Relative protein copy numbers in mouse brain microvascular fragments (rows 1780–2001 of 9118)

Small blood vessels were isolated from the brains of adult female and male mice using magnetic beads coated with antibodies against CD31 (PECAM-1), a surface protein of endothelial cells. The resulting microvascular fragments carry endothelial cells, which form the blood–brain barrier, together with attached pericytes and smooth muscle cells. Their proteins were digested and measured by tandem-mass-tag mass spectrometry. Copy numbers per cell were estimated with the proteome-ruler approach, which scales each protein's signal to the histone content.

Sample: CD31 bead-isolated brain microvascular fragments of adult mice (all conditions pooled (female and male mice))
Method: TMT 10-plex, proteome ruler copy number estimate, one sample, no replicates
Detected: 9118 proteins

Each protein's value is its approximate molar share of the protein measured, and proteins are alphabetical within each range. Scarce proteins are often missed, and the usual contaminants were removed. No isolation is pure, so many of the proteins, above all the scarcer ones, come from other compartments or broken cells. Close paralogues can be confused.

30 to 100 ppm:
Aars1 – Alanine--tRNA ligase, cytoplasmic | usual location: cytoplasm and nucleus
Abhd6 – Monoacylglycerol lipase ABHD6 | usual location: late endosome membrane and lysosome
Abi1 – Abl interactor 1 | usual location: cytoplasm and nucleus
Acot2 – Acyl-coenzyme A thioesterase 2, mitochondrial | usual location: mitochondrion
Acsl5 – Long-chain-fatty-acid--CoA ligase 5 | usual location: mitochondrion and endoplasmic reticulum
Actl6a – Actin-like protein 6A | usual location: nucleus
Acy3 – N-acyl-aromatic-L-amino acid amidohydrolase (carboxylate-forming) | usual location: apical cell membrane and cytoplasm
Afap1l1 – Actin filament-associated protein 1-like 1 | usual location: cytoplasm and cell projection
Afg3l2 – Mitochondrial inner membrane m-AAA protease component AFG3L2 | usual location: mitochondrion
Ahcyl1 – S-adenosylhomocysteine hydrolase-like protein 1 | usual location: endoplasmic reticulum and cytoplasm
Alg2 – Alpha-1,3/1,6-mannosyltransferase ALG2 | usual location: endoplasmic reticulum
Alg5 – Dolichyl-phosphate beta-glucosyltransferase | usual location: endoplasmic reticulum
Ano10 – Anoctamin-10 | usual location: cell membrane
Ap3b1 – AP-3 complex subunit beta-1 | usual location: cytoplasmic vesicle and clathrin-coated vesicle membrane
Arrb1 – Beta-arrestin-1 | usual location: cytoplasm and nucleus
Arsb – arylsulfatase B
Atad3a – ATPase family AAA domain-containing protein 3A | usual location: mitochondrion
Atp6v1g1 – V-type proton ATPase subunit G 1 | usual location: apical cell membrane
B4galt4 – UDP-Gal:betaGlcNAc beta 1,4-galactosyltransferase, polypeptide 4
Basp1 – Brain acid soluble protein 1 | usual location: cell membrane and cell projection
Bcl2l1 – BCL2-like 1
Bcl2l13 – Bcl-2-like protein 13 | usual location: mitochondrion
Bdh1 – D-beta-hydroxybutyrate dehydrogenase, mitochondrial | usual location: mitochondrion
Brd3 – Bromodomain-containing protein 3 | usual location: nucleus and chromosome
Btf3 – Transcription factor BTF3 | usual location: cytoplasm and nucleus
Btg3 – BTG anti-proliferation factor 3
C1qb – Complement C1q subcomponent subunit B | usual location: secreted and cell surface
C5ar1 – C5a anaphylatoxin chemotactic receptor 1 | usual location: cell membrane and cytoplasmic vesicle
Cab39l – Calcium-binding protein 39-like
Cadm4 – Cell adhesion molecule 4 | usual location: membrane
Capn1 – Calpain-1 catalytic subunit | usual location: cytoplasm and cell membrane
Cbln4 – Cerebellin-4 | usual location: secreted and synapse
Cdc37l1 – Hsp90 co-chaperone Cdc37-like 1 | usual location: cytoplasm
Cetn3 – Centrin-3 | usual location: cytoplasm and cytoskeleton
Chmp2a – Charged multivesicular body protein 2a | usual location: late endosome membrane and cytoplasm
Chmp3 – Charged multivesicular body protein 3 | usual location: cytoplasm and cytosol
Cmbl – carboxymethylenebutenolidase-like (Pseudomonas)
Cmc2 – COX assembly mitochondrial protein 2 homolog | usual location: mitochondrion
Cnn2 – Calponin-2
Col6a1 – Collagen alpha-1(VI) chain | usual location: secreted and extracellular space
Commd4 – COMM domain-containing protein 4 | usual location: cytoplasm and nucleus
Cpm – Carboxypeptidase M | usual location: cell membrane
Cpne2 – Copine-2 | usual location: cytoplasm and nucleus
Cpq – Carboxypeptidase Q | usual location: endoplasmic reticulum and Golgi
Csrp2 – Cysteine and glycine-rich protein 2 | usual location: nucleus
Ctnnbl1 – Beta-catenin-like protein 1 | usual location: nucleus
Cttnbp2nl – CTTNBP2 N-terminal-like protein | usual location: cell projection and lamellipodium
Cul3 – Cullin-3 | usual location: nucleus and Golgi
Cybc1 – Cytochrome b-245 chaperone 1 | usual location: endoplasmic reticulum
Ddb1 – DNA damage-binding protein 1 | usual location: cytoplasm and nucleus
Ddt – D-dopachrome decarboxylase | usual location: cytoplasm
Dennd10 – DENN domain-containing protein 10 | usual location: late endosome
Dhdh – Trans-1,2-dihydrobenzene-1,2-diol dehydrogenase
Diaph1 – diaphanous related formin 1
Dnajb6 – DnaJ homolog subfamily B member 6 | usual location: cytoplasm and perinuclear region
Drg1 – Developmentally-regulated GTP-binding protein 1 | usual location: nucleus and cytoplasm
Dynlrb1 – Dynein light chain roadblock-type 1 | usual location: cytoplasm and cytoskeleton
Dynlt2b – dynein light chain Tctex-type 2B
Edc4 – enhancer of mRNA decapping 4
Emc10 – ER membrane protein complex subunit 10 | usual location: secreted and endoplasmic reticulum
Eprs1 – Bifunctional glutamate/proline--tRNA ligase | usual location: cytoplasm and cytosol
Eps8l2 – Epidermal growth factor receptor kinase substrate 8-like protein 2 | usual location: cytoplasm and cell projection
Ergic1 – endoplasmic reticulum-golgi intermediate compartment (ERGIC) 1
Evc2 – Limbin | usual location: cell membrane and cytoplasm
Exoc1 – exocyst complex component 1
Exoc4 – Exocyst complex component 4 | usual location: midbody and midbody ring
F3 – coagulation factor III
Fabp3 – Fatty acid-binding protein, heart | usual location: cytoplasm
Faf2 – FAS-associated factor 2 | usual location: cytoplasm and lipid droplet
Fam50a – Protein FAM50A | usual location: nucleus
Farsa – Phenylalanine--tRNA ligase alpha subunit | usual location: cytoplasm
Fas – Fas (TNF receptor superfamily member 6)
Fcho2 – F-BAR domain only protein 2 | usual location: membrane and clathrin-coated pit
Fermt3 – Fermitin family homolog 3 | usual location: cell projection and podosome
Fgd2 – FYVE, RhoGEF and PH domain-containing protein 2 | usual location: cytoplasm and nucleus
Fgf1 – Fibroblast growth factor 1 | usual location: secreted and cytoplasm
Gabpa – GA-binding protein alpha chain | usual location: nucleus
Galk1 – Galactokinase
Gbp5 – Guanylate-binding protein 5 | usual location: cytoplasmic vesicle membrane and Golgi
Gbp7 – Guanylate-binding protein 7 | usual location: cytoplasmic vesicle membrane
Gdpd5 – Glycerophosphodiester phosphodiesterase domain-containing protein 5 | usual location: endomembrane system and cytoplasm
Ggct – Gamma-glutamylcyclotransferase
Glg1 – golgi apparatus protein 1
Gm20431 – predicted gene 20431
Golm2 – Protein GOLM2 | usual location: membrane
Gpx7 – Glutathione peroxidase 7 | usual location: secreted
Gtf2b – Transcription initiation factor IIB | usual location: nucleus and chromosome
Hmgn3 – High mobility group nucleosome-binding domain-containing protein 3 | usual location: nucleus
Hnrnpll – heterogeneous nuclear ribonucleoprotein L-like
Hook3 – Protein Hook homolog 3 | usual location: cytoplasm and cytoskeleton
Hspa12a – Heat shock 70 kDa protein 12A | usual location: cytoplasm and nucleus
Hspa4l – Heat shock 70 kDa protein 4L | usual location: cytoplasm and nucleus
Hyal2 – Hyaluronidase-2 | usual location: cell membrane
Inpp5k – Inositol polyphosphate 5-phosphatase K | usual location: endoplasmic reticulum and cytoplasm
Irgm2 – immunity-related GTPase family M member 2
Itgb2 – integrin beta 2
Itprid2 – ITPR interacting domain containing 2
Khsrp – KH-type splicing regulatory protein
Lamtor3 – Ragulator complex protein LAMTOR3 | usual location: late endosome membrane
Lclat1 – lysocardiolipin acyltransferase 1
Lcmt1 – leucine carboxyl methyltransferase 1
Lemd2 – LEM domain-containing protein 2 | usual location: nucleus and cytoplasm
Lgals3bp – Galectin-3-binding protein | usual location: secreted and extracellular space
Lgals9 – Galectin-9 | usual location: cytoplasm and nucleus
Lima1 – LIM domain and actin-binding protein 1 | usual location: cytoplasm and cell junction
Lin7c – Protein lin-7 homolog C | usual location: cell membrane and basolateral cell membrane
Lpcat2 – Lysophosphatidylcholine acyltransferase 2 | usual location: endoplasmic reticulum and Golgi
Lsr – Lipolysis-stimulated lipoprotein receptor | usual location: cell membrane and cell junction
Lzic – Protein LZIC
Map2k2 – mitogen-activated protein kinase kinase 2
Mapk8 – mitogen-activated protein kinase 8
Mat2b – Methionine adenosyltransferase 2 subunit beta
Mccc2 – Methylcrotonoyl-CoA carboxylase beta chain, mitochondrial | usual location: mitochondrion
Mdp1 – Magnesium-dependent phosphatase 1
Me1 – malic enzyme 1, NADP(+)-dependent, cytosolic
Mecr – Enoyl-[acyl-carrier-protein] reductase, mitochondrial | usual location: mitochondrion
Mog – myelin oligodendrocyte glycoprotein
Mpp2 – MAGUK p55 subfamily member 2 | usual location: cell projection and dendrite
Mrpl32 – Large ribosomal subunit protein bL32m | usual location: mitochondrion
Mta2 – Metastasis-associated protein MTA2 | usual location: nucleus
Mthfd1 – C-1-tetrahydrofolate synthase, cytoplasmic | usual location: cytoplasm
Myg1 – MYG1 exonuclease | usual location: nucleus and nucleoplasm
Myl12a – myosin, light chain 12A, regulatory, non-sarcomeric
Myl6 – Myosin light polypeptide 6
Nagk – N-acetyl-D-glucosamine kinase
Ncf1 – Neutrophil cytosol factor 1 | usual location: cytoplasm and cytosol
Ndufa7 – NADH dehydrogenase [ubiquinone] 1 alpha subcomplex subunit 7 | usual location: mitochondrion
Nedd4 – E3 ubiquitin-protein ligase NEDD4 | usual location: cytoplasm and nucleus
Nes – Nestin
Niban1 – Protein Niban 1 | usual location: cytoplasm and membrane
Nploc4 – NPL4 homolog, ubiquitin recognition factor
Nucb1 – nucleobindin 1
Nudcd2 – NudC domain-containing protein 2 | usual location: chromosome and centromere
Nudt14 – nudix hydrolase 14
Numa1 – Nuclear mitotic apparatus protein 1 | usual location: nucleus and nucleoplasm
Numb – Protein numb homolog | usual location: cell membrane and endosome membrane
Nup93 – Nuclear pore complex protein Nup93 | usual location: nucleus and nuclear pore complex
Orai1 – ORAI calcium release-activated calcium modulator 1
Osbp – Oxysterol-binding protein 1 | usual location: cytoplasm and cytosol
Parp1 – poly (ADP-ribose) polymerase family, member 1
Pcp4l1 – Purkinje cell protein 4-like protein 1
Pdcd4 – Programmed cell death protein 4 | usual location: nucleus and cytoplasm
Pdlim2 – PDZ and LIM domain protein 2 | usual location: cytoplasm and cytoskeleton
Pin1 – Peptidyl-prolyl cis-trans isomerase NIMA-interacting 1 | usual location: nucleus and cytoplasm
Pla2g4a – phospholipase A2, group IVA (cytosolic, calcium-dependent)
Plat – Tissue-type plasminogen activator | usual location: secreted and extracellular space
Plcb4 – phospholipase C, beta 4
Plcd4 – 1-phosphatidylinositol 4,5-bisphosphate phosphodiesterase delta-4 | usual location: membrane and nucleus
Pld3 – 5'-3' exonuclease PLD3 | usual location: endoplasmic reticulum and lysosome
Plscr2 – Phospholipid scramblase 2 | usual location: membrane
Pnpla8 – patatin-like phospholipase domain containing 8
Pofut1 – GDP-fucose protein O-fucosyltransferase 1 | usual location: endoplasmic reticulum
Polr2g – DNA-directed RNA polymerase II subunit RPB7 | usual location: nucleus
Ppard – peroxisome proliferator activator receptor delta
Ppp2r5e – protein phosphatase 2, regulatory subunit B', epsilon
Prcp – Lysosomal Pro-X carboxypeptidase | usual location: lysosome
Prkcg – Protein kinase C gamma type | usual location: cytoplasm and perinuclear region
Prrc1 – Protein PRRC1 | usual location: Golgi and cytoplasm
Pspc1 – Paraspeckle component 1 | usual location: nucleus and nucleolus
Ptpmt1 – Phosphatidylglycerophosphatase and protein-tyrosine phosphatase 1 | usual location: mitochondrion
Qrsl1 – Glutamyl-tRNA(Gln) amidotransferase subunit A, mitochondrial | usual location: mitochondrion
Rab11b – Ras-related protein Rab-11B | usual location: recycling endosome membrane and cytoplasmic vesicle
Rab15 – RAB15, member RAS oncogene family
Rab5if – GEL complex subunit OPTI | usual location: endoplasmic reticulum and mitochondrion
Rad21 – Double-strand-break repair protein rad21 homolog | usual location: nucleus and chromosome
Ranbp1 – Ran-specific GTPase-activating protein
Rbm17 – Splicing factor 45 | usual location: nucleus
Rcn3 – reticulocalbin 3, EF-hand calcium binding domain
Rdh14 – Retinol dehydrogenase 14
Rock2 – Rho-associated coiled-coil containing protein kinase 2
Sart3 – Spliceosome associated factor 3, U4/U6 recycling protein | usual location: nucleus and nucleoplasm
Scrn1 – Secernin-1 | usual location: cytoplasm
Sdhaf4 – Succinate dehydrogenase assembly factor 4, mitochondrial | usual location: mitochondrion
Sec23a – Protein transport protein Sec23A | usual location: cytoplasmic vesicle and copii-coated vesicle membrane
Sec31a – Protein transport protein Sec31A | usual location: cytoplasm and cytoplasmic vesicle
Sec63 – Translocation protein SEC63 homolog | usual location: endoplasmic reticulum
Senp6 – SUMO/sentrin specific peptidase 6
Serpinc1 – Antithrombin-III | usual location: secreted and extracellular space
Setd3 – Actin-histidine N-methyltransferase | usual location: cytoplasm and nucleus
Sf1 – splicing factor 1
Sgta – small glutamine-rich tetratricopeptide repeat (TPR)-containing, alpha
Sh3glb2 – Endophilin-B2 | usual location: cytoplasm
Sipa1 – signal-induced proliferation associated gene 1
Slc14a1 – Urea transporter 1 | usual location: cell membrane and basolateral cell membrane
Slc25a22 – Mitochondrial glutamate carrier 1 | usual location: mitochondrion
Slc27a1 – Long-chain fatty acid transport protein 1 | usual location: cell membrane and mitochondrion
Slc2a13 – Proton myo-inositol cotransporter | usual location: cell membrane
Slc39a7 – Zinc transporter SLC39A7 | usual location: endoplasmic reticulum and Golgi
Slc39a8 – Metal cation symporter ZIP8 | usual location: cell membrane and apical cell membrane
Smap2 – Stromal membrane-associated protein 2 | usual location: cytoplasm
Smarca4 – SWI/SNF-related matrix-associated actin-dependent regulator of chromatin subfamily A member 4 | usual location: nucleus
Snap91 – synaptosomal-associated protein 91
Snf8 – Vacuolar-sorting protein SNF8 | usual location: cytoplasm and endosome membrane
Snx18 – sorting nexin 18
Sorbs3 – sorbin and SH3 domain containing 3
Specc1 – sperm antigen with calponin homology and coiled-coil domains 1
Sptlc2 – Serine palmitoyltransferase 2 | usual location: endoplasmic reticulum
Sugt1 – Protein SGT1 homolog | usual location: cytoplasm and nucleus
Tamm41 – TAM41 mitochondrial translocator assembly and maintenance homolog
Thyn1 – Thymocyte nuclear protein 1 | usual location: nucleus
Tial1 – Tia1 cytotoxic granule-associated RNA binding protein-like 1
Tmcc3 – Transmembrane and coiled-coil domain protein 3 | usual location: endoplasmic reticulum
Tmem11 – transmembrane protein 11
Tmem258 – Dolichyl-diphosphooligosaccharide--protein glycosyltransferase subunit TMEM258 | usual location: membrane and endoplasmic reticulum
Tmem30a – Cell cycle control protein 50A | usual location: membrane and cell membrane
Tom1l2 – TOM1-like protein 2
Tomm40l – translocase of outer mitochondrial membrane 40-like
Tpk1 – Thiamine pyrophosphokinase 1
Tppp – Tubulin polymerization-promoting protein | usual location: Golgi and cytoplasm
Trim25 – E3 ubiquitin/ISG15 ligase TRIM25 | usual location: cytoplasm and stress granule
Tsg101 – Tumor susceptibility gene 101 protein | usual location: cytoplasm and early endosome membrane
Tubg1 – Tubulin gamma-1 chain | usual location: cytoplasm and cytoskeleton
Ube2j1 – ubiquitin-conjugating enzyme E2J 1
Uchl3 – Ubiquitin carboxyl-terminal hydrolase isozyme L3 | usual location: cytoplasm
Uqcc1 – ubiquinol-cytochrome c reductase complex assembly factor 1
Vps25 – Vacuolar protein-sorting-associated protein 25 | usual location: cytoplasm and endosome membrane
Vps37b – Vacuolar protein sorting-associated protein 37B | usual location: late endosome membrane
Vps52 – Vacuolar protein sorting-associated protein 52 homolog | usual location: Golgi and endosome membrane
Vwa1 – von Willebrand factor A domain-containing protein 1 | usual location: secreted and extracellular space
Wdr13 – WD repeat domain 13
Xpnpep1 – X-prolyl aminopeptidase (aminopeptidase P) 1, soluble
Znf512 – Zinc finger protein 512 | usual location: nucleus